# Ergic53, isoform A (ergic53), Drosophila melanogaster

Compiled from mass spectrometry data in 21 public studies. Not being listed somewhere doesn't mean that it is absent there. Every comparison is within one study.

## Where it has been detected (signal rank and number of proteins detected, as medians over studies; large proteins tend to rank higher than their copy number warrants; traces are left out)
• male accessory gland | rank 81 of 1500 (1 study)
• trachea | rank 100 of 700 (1 study)
• S2R+ cells | rank 390 of 4200 (1 study)
• prepupa | rank 620 of 6900 (1 study)
• larva | rank 610 of 5100 (2 studies, 450 to 770)
• testis | rank 900 of 5700 (1 study)
• midgut | rank 490 of 1400 (3 studies, 320 to 580)
• flight muscle | rank 650 of 2200 (1 study)
• whole body | rank 780 of 3100 (3 studies, 400 to 1300)
• female reproductive tract | rank 680 of 1700 (1 study)
• head | rank 1500 of 5300 (3 studies, 1100 to 1500)

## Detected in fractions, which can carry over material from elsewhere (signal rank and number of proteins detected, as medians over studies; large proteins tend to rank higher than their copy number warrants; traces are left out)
• S2 cells, lipid droplets | rank 150 of 4100 (1 study)
• L2-4 cells, membranes | rank 390 of 3900 (1 study)
• L2-4 cells, soluble nuclear extract | rank 600 of 3800 (1 study)
• Kc167 cells, nucleus | rank 610 of 3600 (1 study)
• L2-4 cells, final pellet | rank 590 of 3300 (1 study)
• L2-4 cells, chromatin | rank 780 of 3400 (1 study)
• L2-4 cells, cytoplasm | rank 940 of 3300 (1 study)

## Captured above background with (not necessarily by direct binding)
• NeutrAvidin pull-downs of biotinylated proteins from fat body of Drosophila melanogaster larvae 6 h after wing imaginal disc ablation; Golgi Mgat2-TurboID vs cytosolic V5-TurboID labeling: 140× (n=3)
• NeutrAvidin pull-downs of biotinylated proteins from fat body of Drosophila melanogaster larvae 6 h after wing imaginal disc ablation; ER BirA*G3-ER vs cytosolic V5-TurboID labeling: 160× (n=3)
• NeutrAvidin pull-downs of biotinylated proteins from fat body of Drosophila melanogaster larvae 6 h after wing imaginal disc ablation; Golgi Mgat2-TurboID vs lacZ without TurboID: 70× (n=3)
• NeutrAvidin pull-downs of biotinylated proteins from fat body of Drosophila melanogaster larvae 0 h after wing imaginal disc ablation; Golgi Mgat2-TurboID vs cytosolic V5-TurboID labeling: 180× (n=3); this study has 4 more such comparisons
• streptavidin pull-downs of biotinylated proteins from flies with pan-neuronal expression of TurboID-Rab2; active TurboID-Rab2 Q65L vs inactive TurboID-Rab2 S20N: quantified only in Rab2 Q65L active (n=4)
• streptavidin pull-downs of biotinylated proteins from Drosophila S2 cells; dSTING-MiniTurbo pull-down vs EGFP control: 31× (n=6)

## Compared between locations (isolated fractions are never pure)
• Drosophila melanogaster; jump muscle vs flight muscle: 1.9× higher (n=2)